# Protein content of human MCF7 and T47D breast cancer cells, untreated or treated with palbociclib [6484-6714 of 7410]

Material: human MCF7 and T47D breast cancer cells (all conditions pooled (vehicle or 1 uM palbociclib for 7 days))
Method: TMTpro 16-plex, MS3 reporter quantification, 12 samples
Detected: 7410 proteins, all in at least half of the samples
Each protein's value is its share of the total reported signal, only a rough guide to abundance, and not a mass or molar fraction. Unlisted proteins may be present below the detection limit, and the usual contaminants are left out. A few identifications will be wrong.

| Rank | Gene | Protein name | Share (ppm) | Detected in |
| --- | --- | --- | --- | --- |
| 6484 | BCL7B | B-cell CLL/lymphoma 7 protein family member B | 7.2 | 12/12 |
| 6485 | EPHA2 | Ephrin type-A receptor 2 | 7.2 | 12/12 |
| 6486 | WDR76 | WD repeat-containing protein 76 | 7.2 | 12/12 |
| 6487 | FAM76B | Protein FAM76B | 7.2 | 12/12 |
| 6488 | CBFA2T3 | Protein CBFA2T3 | 7.2 | 12/12 |
| 6489 | GRAMD2B | GRAM domain-containing protein 2B | 7.2 | 12/12 |
| 6490 | NHSL1 | NHS-like protein 1 | 7.2 | 12/12 |
| 6491 | GNA14 | Guanine nucleotide-binding protein subunit alpha-14 | 7.2 | 11/12 |
| 6492 | GNB5 | Guanine nucleotide-binding protein subunit beta-5 | 7.2 | 12/12 |
| 6493 | NUDT4B | Diphosphoinositol polyphosphate phosphohydrolase NUDT4B | 7.1 | 12/12 |
| 6494 | RHBDD2 | Rhomboid domain-containing protein 2 | 7.1 | 12/12 |
| 6495 | GBA2 | Non-lysosomal glucosylceramidase | 7.1 | 12/12 |
| 6496 | SBF2 | Myotubularin-related protein 13 | 7.1 | 12/12 |
| 6497 | HOMEZ | Homeobox and leucine zipper protein Homez | 7.1 | 12/12 |
| 6498 | HMOX1 | Heme oxygenase 1 | 7 | 12/12 |
| 6499 | TMEM59 | Transmembrane protein 59 | 7 | 12/12 |
| 6500 | OSBPL5 | Oxysterol-binding protein-related protein 5 | 7 | 12/12 |
| 6501 | SARG | Specifically androgen-regulated gene protein | 7 | 12/12 |
| 6502 | DTL | Denticleless protein homolog | 7 | 12/12 |
| 6503 | MEN1 | Menin | 7 | 12/12 |
| 6504 | DERL2 | Derlin-2 | 7 | 12/12 |
| 6505 | AIFM2 | Ferroptosis suppressor protein 1 | 7 | 12/12 |
| 6506 | TMEM230 | Transmembrane protein 230 | 6.9 | 12/12 |
| 6507 | RHOBTB3 | Rho-related BTB domain-containing protein 3 | 6.9 | 12/12 |
| 6508 | TUBB1 | Tubulin beta-1 chain | 6.9 | 12/12 |
| 6509 | POLR3H | DNA-directed RNA polymerase III subunit RPC8 | 6.9 | 12/12 |
| 6510 | KATNA1 | Katanin p60 ATPase-containing subunit A1 | 6.9 | 12/12 |
| 6511 | FAM193A | Protein FAM193A | 6.9 | 12/12 |
| 6512 | TMOD2 | Tropomodulin-2 | 6.9 | 12/12 |
| 6513 | MZT2A | Mitotic-spindle organizing protein 2A | 6.9 | 12/12 |
| 6514 | ZFP64 | Zinc finger protein 64 | 6.9 | 12/12 |
| 6515 | UQCR10 | Cytochrome b-c1 complex subunit 9 | 6.9 | 12/12 |
| 6516 | LYSMD2 | LysM and putative peptidoglycan-binding domain-containing protein 2 | 6.9 | 12/12 |
| 6517 | FBXO21 | F-box only protein 21 | 6.8 | 12/12 |
| 6518 | SH3BP5L | SH3 domain-binding protein 5-like | 6.8 | 12/12 |
| 6519 | FDX2 | Ferredoxin-2, mitochondrial | 6.8 | 12/12 |
| 6520 | FZD2 | Frizzled-2 | 6.8 | 12/12 |
| 6521 | PIGW | Glucosaminyl-phosphatidylinositol-acyltransferase PIGW | 6.8 | 12/12 |
| 6522 | LIN28A | Protein lin-28 homolog A | 6.8 | 12/12 |
| 6523 | PYGO2 | Pygopus homolog 2 | 6.8 | 12/12 |
| 6524 | TESMIN | Tesmin | 6.8 | 12/12 |
| 6525 | ARHGEF6 | Rho guanine nucleotide exchange factor 6 | 6.8 | 12/12 |
| 6526 | ORMDL3 | ORM1-like protein 3 | 6.8 | 12/12 |
| 6527 | SINHCAF | SIN3-HDAC complex-associated factor | 6.8 | 12/12 |
| 6528 | ZNF106 | Zinc finger protein 106 | 6.8 | 12/12 |
| 6529 | WDR24 | GATOR2 complex protein WDR24 | 6.8 | 12/12 |
| 6530 | LRP10 | Low-density lipoprotein receptor-related protein 10 | 6.8 | 12/12 |
| 6531 | TREX1 | Three-prime repair exonuclease 1 | 6.7 | 12/12 |
| 6532 | SLC43A2 | Large neutral amino acids transporter small subunit 4 | 6.7 | 12/12 |
| 6533 | SERGEF | Secretion-regulating guanine nucleotide exchange factor | 6.7 | 12/12 |
| 6534 | OVCA2 | Esterase OVCA2 | 6.7 | 12/12 |
| 6535 | ARSA | Arylsulfatase A | 6.7 | 12/12 |
| 6536 | COQ8A | Atypical kinase COQ8A, mitochondrial | 6.7 | 12/12 |
| 6537 | MCL1 | Induced myeloid leukemia cell differentiation protein Mcl-1 | 6.7 | 12/12 |
| 6538 | POLR1F | DNA-directed RNA polymerase I subunit RPA43 | 6.6 | 12/12 |
| 6539 | MBTD1 | MBT domain-containing protein 1 | 6.6 | 12/12 |
| 6540 | SIAH2 | E3 ubiquitin-protein ligase SIAH2 | 6.6 | 12/12 |
| 6541 | ZNF101 | Zinc finger protein 101 | 6.6 | 12/12 |
| 6542 | DUSP11 | RNA/RNP complex-1-interacting phosphatase | 6.6 | 12/12 |
| 6543 | CENPS | Centromere protein S | 6.6 | 12/12 |
| 6544 | NAV2 | Neuron navigator 2 | 6.6 | 12/12 |
| 6545 | SLC40A1 | Ferroportin | 6.6 | 11/12 |
| 6546 | WDR35 | WD repeat-containing protein 35 | 6.6 | 12/12 |
| 6547 | GGACT | Gamma-glutamylaminecyclotransferase | 6.5 | 12/12 |
| 6548 | BCLAF3 | BCLAF1 and THRAP3 family member 3 | 6.5 | 12/12 |
| 6549 | EVI5 | Ecotropic viral integration site 5 protein homolog | 6.5 | 12/12 |
| 6550 | CDT1 | DNA replication factor Cdt1 | 6.5 | 12/12 |
| 6551 | SDCCAG8 | Serologically defined colon cancer antigen 8 | 6.5 | 12/12 |
| 6552 | IFT57 | Intraflagellar transport protein 57 homolog | 6.5 | 12/12 |
| 6553 | TUBAL3 | Tubulin alpha chain-like 3 | 6.5 | 12/12 |
| 6554 | ZNF48 | Zinc finger protein 48 | 6.5 | 12/12 |
| 6555 | TNK2 | Activated CDC42 kinase 1 | 6.5 | 12/12 |
| 6556 | STARD3 | StAR-related lipid transfer protein 3 | 6.5 | 12/12 |
| 6557 | GLCE | D-glucuronyl C5-epimerase | 6.5 | 12/12 |
| 6558 | ZNF552 | Zinc finger protein 552 | 6.5 | 12/12 |
| 6559 | NRP1 | Neuropilin-1 | 6.5 | 12/12 |
| 6560 | AIRIM | AFG2-interacting ribosome maturation factor | 6.5 | 12/12 |
| 6561 | GINM1 | Glycoprotein integral membrane protein 1 | 6.5 | 12/12 |
| 6562 | MAU2 | MAU2 chromatid cohesion factor homolog | 6.4 | 12/12 |
| 6563 | AKAP5 | A-kinase anchor protein 5 | 6.4 | 12/12 |
| 6564 | ANTKMT | Adenine nucleotide translocase lysine N-methyltransferase | 6.4 | 12/12 |
| 6565 | ESR1 | Estrogen receptor | 6.4 | 12/12 |
| 6566 | ARHGAP36 | Rho GTPase-activating protein 36 | 6.4 | 12/12 |
| 6567 | URGCP | Up-regulator of cell proliferation | 6.4 | 12/12 |
| 6568 | ZNRF2 | E3 ubiquitin-protein ligase ZNRF2 | 6.4 | 12/12 |
| 6569 | NFIX | Nuclear factor 1 X-type | 6.4 | 12/12 |
| 6570 | FBXW8 | F-box/WD repeat-containing protein 8 | 6.4 | 12/12 |
| 6571 | CEP85 | Centrosomal protein of 85 kDa | 6.4 | 12/12 |
| 6572 | CDC45 | Cell division control protein 45 homolog | 6.3 | 12/12 |
| 6573 | PLLP | Plasmolipin | 6.3 | 12/12 |
| 6574 | COX7A2 | Cytochrome c oxidase subunit 7A2, mitochondrial | 6.3 | 12/12 |
| 6575 | CTF1 | Cardiotrophin-1 | 6.3 | 12/12 |
| 6576 | TRO | Trophinin | 6.3 | 12/12 |
| 6577 | DSTYK | Dual serine/threonine and tyrosine protein kinase | 6.3 | 12/12 |
| 6578 | FIG4 | Polyphosphoinositide phosphatase | 6.3 | 12/12 |
| 6579 | PIGO | GPI ethanolamine phosphate transferase 3, catalytic subunit | 6.3 | 12/12 |
| 6580 | STIM2 | Stromal interaction molecule 2 | 6.3 | 12/12 |
| 6581 | LARP1B | La-related protein 1B | 6.3 | 12/12 |
| 6582 | SLC1A4 | Neutral amino acid transporter A | 6.3 | 12/12 |
| 6583 | CCDC57 | Coiled-coil domain-containing protein 57 | 6.3 | 12/12 |
| 6584 | BBLN | Bublin coiled-coil protein | 6.2 | 12/12 |
| 6585 | DHX32 | Putative pre-mRNA-splicing factor ATP-dependent RNA helicase DHX32 | 6.2 | 12/12 |
| 6586 | FHIP2B | FHF complex subunit HOOK-interacting protein 2B | 6.2 | 12/12 |
| 6587 | FOLR1 | Folate receptor alpha | 6.2 | 12/12 |
| 6588 | PLCD1 | 1-phosphatidylinositol 4,5-bisphosphate phosphodiesterase delta-1 | 6.2 | 12/12 |
| 6589 | CSNK1E | Casein kinase I isoform epsilon | 6.2 | 12/12 |
| 6590 | ACTR3B | Actin-related protein 3B | 6.2 | 12/12 |
| 6591 | PEX6 | Peroxisomal ATPase PEX6 | 6.2 | 12/12 |
| 6592 | BEND3 | BEN domain-containing protein 3 | 6.2 | 12/12 |
| 6593 | BAP1 | Ubiquitin carboxyl-terminal hydrolase BAP1 | 6.2 | 12/12 |
| 6594 | TMEM79 | Transmembrane protein 79 | 6.2 | 12/12 |
| 6595 | PARP2 | Poly [ADP-ribose] polymerase 2 | 6.2 | 12/12 |
| 6596 | BMPR2 | Bone morphogenetic protein receptor type-2 | 6.2 | 12/12 |
| 6597 | TFAP4 | Transcription factor AP-4 | 6.2 | 12/12 |
| 6598 | LCOR | Ligand-dependent corepressor | 6.1 | 12/12 |
| 6599 | G6PC3 | Glucose-6-phosphatase 3 | 6.1 | 12/12 |
| 6600 | COA5 | Cytochrome c oxidase assembly factor 5 | 6.1 | 12/12 |
| 6601 | PAPOLG | Poly(A) polymerase gamma | 6.1 | 12/12 |
| 6602 | RAD51 | DNA repair protein RAD51 homolog 1 | 6.1 | 12/12 |
| 6603 | MAPRE2 | Microtubule-associated protein RP/EB family member 2 | 6.1 | 12/12 |
| 6604 | TRAPPC6B | Trafficking protein particle complex subunit 6B | 6.1 | 12/12 |
| 6605 | FZD1 | Frizzled-1 | 6.1 | 12/12 |
| 6606 | PDE8A | High affinity cAMP-specific and IBMX-insensitive 3',5'-cyclic phosphodiesterase 8A | 6.1 | 12/12 |
| 6607 | RERE | Arginine-glutamic acid dipeptide repeats protein | 6.1 | 12/12 |
| 6608 | STS | Steryl-sulfatase | 6.1 | 12/12 |
| 6609 | ZNF384 | Zinc finger protein 384 | 6.1 | 12/12 |
| 6610 | PLXND1 | Plexin-D1 | 6.1 | 12/12 |
| 6611 | ARHGEF35 | Rho guanine nucleotide exchange factor 35 | 6.1 | 12/12 |
| 6612 | ZNF451 | E3 SUMO-protein ligase ZNF451 | 6.1 | 12/12 |
| 6613 | TRIM29 | Tripartite motif-containing protein 29 | 6.1 | 12/12 |
| 6614 | TFAP2A | Transcription factor AP-2-alpha | 6 | 12/12 |
| 6615 | ZNF121 | Zinc finger protein 121 | 6 | 12/12 |
| 6616 | DESI2 | Deubiquitinase DESI2 | 6 | 12/12 |
| 6617 | MLLT3 | Protein AF-9 | 6 | 12/12 |
| 6618 | CAVIN1 | Caveolae-associated protein 1 | 6 | 12/12 |
| 6619 | FBXL17 | F-box/LRR-repeat protein 17 | 6 | 12/12 |
| 6620 | SMURF1 | E3 ubiquitin-protein ligase SMURF1 | 6 | 12/12 |
| 6621 | CDC20 | Cell division cycle protein 20 homolog | 6 | 12/12 |
| 6622 | SVBP | Small vasohibin-binding protein | 6 | 12/12 |
| 6623 | SDC3 | Syndecan-3 | 6 | 12/12 |
| 6624 | CXADR | Coxsackievirus and adenovirus receptor | 6 | 12/12 |
| 6625 | PCGF6 | Polycomb group RING finger protein 6 | 6 | 12/12 |
| 6626 | PCDHB8 | Protocadherin beta-8 | 6 | 12/12 |
| 6627 | RNF146 | E3 ubiquitin-protein ligase RNF146 | 6 | 12/12 |
| 6628 | GLDC | Glycine dehydrogenase (decarboxylating), mitochondrial | 6 | 12/12 |
| 6629 | FAM234B | Protein FAM234B | 6 | 12/12 |
| 6630 | HOXC13 | Homeobox protein Hox-C13 | 5.9 | 12/12 |
| 6631 | RETREG1 | Reticulophagy regulator 1 | 5.9 | 12/12 |
| 6632 | RUNX1 | Runt-related transcription factor 1 | 5.9 | 12/12 |
| 6633 | PPIP5K1 | Inositol hexakisphosphate and diphosphoinositol-pentakisphosphate kinase 1 | 5.9 | 12/12 |
| 6634 | FCF1 | rRNA-processing protein FCF1 homolog | 5.9 | 12/12 |
| 6635 | MRFAP1 | MORF4 family-associated protein 1 | 5.9 | 12/12 |
| 6636 | RAB3B | Ras-related protein Rab-3B | 5.8 | 12/12 |
| 6637 | SAMD4B | Protein Smaug homolog 2 | 5.8 | 12/12 |
| 6638 | WIPI1 | WD repeat domain phosphoinositide-interacting protein 1 | 5.8 | 12/12 |
| 6639 | LATS1 | Serine/threonine-protein kinase LATS1 | 5.8 | 12/12 |
| 6640 | TAF11 | Transcription initiation factor TFIID subunit 11 | 5.8 | 12/12 |
| 6641 | UQCC4 | Ubiquinol-cytochrome c reductase complex assembly factor 4 | 5.8 | 12/12 |
| 6642 | ARHGAP4 | Rho GTPase-activating protein 4 | 5.8 | 12/12 |
| 6643 | GSTM4 | Glutathione S-transferase Mu 4 | 5.8 | 12/12 |
| 6644 | CLDND1 | Claudin domain-containing protein 1 | 5.8 | 12/12 |
| 6645 | HEXIM2 | Protein HEXIM2 | 5.8 | 12/12 |
| 6646 | PGPEP1 | Pyroglutamyl-peptidase 1 | 5.8 | 12/12 |
| 6647 | TUBGCP5 | Gamma-tubulin complex component 5 | 5.8 | 12/12 |
| 6648 | KNL1 | Outer kinetochore KNL1 complex subunit KNL1 | 5.8 | 12/12 |
| 6649 | PNKD | Probable thioesterase PNKD | 5.8 | 12/12 |
| 6650 | MDK | Midkine | 5.7 | 12/12 |
| 6651 | MBLAC2 | Acyl-coenzyme A thioesterase MBLAC2 | 5.7 | 12/12 |
| 6652 | CCPG1 | Cell cycle progression protein 1 | 5.7 | 12/12 |
| 6653 | TCEA3 | Transcription elongation factor A protein 3 | 5.7 | 12/12 |
| 6654 | SH2B1 | SH2B adapter protein 1 | 5.7 | 12/12 |
| 6655 | KANSL3 | KAT8 regulatory NSL complex subunit 3 | 5.7 | 12/12 |
| 6656 | RWDD4 | RWD domain-containing protein 4 | 5.6 | 12/12 |
| 6657 | RBM4B | RNA-binding protein 4B | 5.6 | 12/12 |
| 6658 | SUPT4H1 | Transcription elongation factor SPT4 | 5.6 | 12/12 |
| 6659 | KCTD18 | BTB/POZ domain-containing protein KCTD18 | 5.6 | 12/12 |
| 6660 | ZFP36L1 | mRNA decay activator protein ZFP36L1 | 5.6 | 12/12 |
| 6661 | GJA1 | Gap junction alpha-1 protein | 5.6 | 12/12 |
| 6662 | PYROXD1 | Pyridine nucleotide-disulfide oxidoreductase domain-containing protein 1 | 5.6 | 12/12 |
| 6663 | NRGN | Neurogranin | 5.6 | 12/12 |
| 6664 | TRAF3 | TNF receptor-associated factor 3 | 5.6 | 12/12 |
| 6665 | TUBGCP6 | Gamma-tubulin complex component 6 | 5.6 | 12/12 |
| 6666 | PI4K2B | Phosphatidylinositol 4-kinase type 2-beta | 5.6 | 12/12 |
| 6667 | ESCO1 | N-acetyltransferase ESCO1 | 5.6 | 12/12 |
| 6668 | NUFIP1 | FMR1-interacting protein NUFIP1 | 5.6 | 12/12 |
| 6669 | IQCE | IQ domain-containing protein E | 5.6 | 12/12 |
| 6670 | OGFOD3 | 2-oxoglutarate and iron-dependent oxygenase domain-containing protein 3 | 5.6 | 12/12 |
| 6671 | ANGEL1 | Protein angel homolog 1 | 5.6 | 12/12 |
| 6672 | NFAT5 | Nuclear factor of activated T-cells 5 | 5.5 | 12/12 |
| 6673 | KDM5A | Lysine-specific demethylase 5A | 5.5 | 12/12 |
| 6674 | TMEM268 | Transmembrane protein 268 | 5.5 | 12/12 |
| 6675 | MVB12B | Multivesicular body subunit 12B | 5.5 | 12/12 |
| 6676 | PEG10 | Retrotransposon-derived protein PEG10 | 5.5 | 12/12 |
| 6677 | RNF34 | E3 ubiquitin-protein ligase RNF34 | 5.5 | 12/12 |
| 6678 | TTC21B | Tetratricopeptide repeat protein 21B | 5.5 | 12/12 |
| 6679 | SLC15A4 | Solute carrier family 15 member 4 | 5.5 | 12/12 |
| 6680 | EZH2 | Histone-lysine N-methyltransferase EZH2 | 5.5 | 12/12 |
| 6681 | RAD51C | DNA repair protein RAD51 homolog 3 | 5.5 | 12/12 |
| 6682 | AMACR | Alpha-methylacyl-CoA racemase | 5.5 | 12/12 |
| 6683 | ZSCAN21 | Zinc finger and SCAN domain-containing protein 21 | 5.5 | 12/12 |
| 6684 | SESTD1 | SEC14 domain and spectrin repeat-containing protein 1 | 5.5 | 12/12 |
| 6685 | LRRC45 | Leucine-rich repeat-containing protein 45 | 5.5 | 12/12 |
| 6686 | SNAPC3 | snRNA-activating protein complex subunit 3 | 5.4 | 12/12 |
| 6687 | ABCC3 | ATP-binding cassette sub-family C member 3 | 5.4 | 12/12 |
| 6688 | ZNF260 | Zinc finger protein 260 | 5.4 | 12/12 |
| 6689 | KANSL2 | KAT8 regulatory NSL complex subunit 2 | 5.4 | 12/12 |
| 6690 | PTPRS | Receptor-type tyrosine-protein phosphatase S | 5.4 | 12/12 |
| 6691 | OSBPL3 | Oxysterol-binding protein-related protein 3 | 5.4 | 12/12 |
| 6692 | ATP7A | Copper-transporting ATPase 1 | 5.4 | 12/12 |
| 6693 | RAD1 | Cell cycle checkpoint protein RAD1 | 5.4 | 12/12 |
| 6694 | LAGE3 | EKC/KEOPS complex subunit LAGE3 | 5.4 | 12/12 |
| 6695 | MYADM | Myeloid-associated differentiation marker | 5.3 | 12/12 |
| 6696 | CBX2 | Chromobox protein homolog 2 | 5.3 | 12/12 |
| 6697 | CTDSP1 | Carboxy-terminal domain RNA polymerase II polypeptide A small phosphatase 1 | 5.3 | 12/12 |
| 6698 | KLHL8 | Kelch-like protein 8 | 5.3 | 12/12 |
| 6699 | TRAPPC6A | Trafficking protein particle complex subunit 6A | 5.3 | 12/12 |
| 6700 | LRIG1 | Leucine-rich repeats and immunoglobulin-like domains protein 1 | 5.3 | 12/12 |
| 6701 | KHDC4 | KH homology domain-containing protein 4 | 5.3 | 12/12 |
| 6702 | ORMDL1 | ORM1-like protein 1 | 5.3 | 12/12 |
| 6703 | RDH10 | Retinol dehydrogenase 10 | 5.3 | 12/12 |
| 6704 | FOXRED2 | FAD-dependent oxidoreductase domain-containing protein 2 | 5.3 | 12/12 |
| 6705 | SLX4IP | Protein SLX4IP | 5.3 | 12/12 |
| 6706 | TIAM1 | Rho guanine nucleotide exchange factor TIAM1 | 5.2 | 12/12 |
| 6707 | GATD1 | Glutamine amidotransferase-like class 1 domain-containing protein 1 | 5.2 | 12/12 |
| 6708 | TCEA2 | Transcription elongation factor A protein 2 | 5.2 | 12/12 |
| 6709 | GABPB2 | GA-binding protein subunit beta-2 | 5.2 | 12/12 |
| 6710 | ANKRD54 | Ankyrin repeat domain-containing protein 54 | 5.2 | 12/12 |
| 6711 | ETNK2 | Ethanolamine kinase 2 | 5.2 | 12/12 |
| 6712 | RAB34 | Ras-related protein Rab-34 | 5.2 | 12/12 |
| 6713 | PHLDB3 | Pleckstrin homology-like domain family B member 3 | 5.2 | 12/12 |
| 6714 | KLHL42 | Kelch-like protein 42 | 5.2 | 12/12 |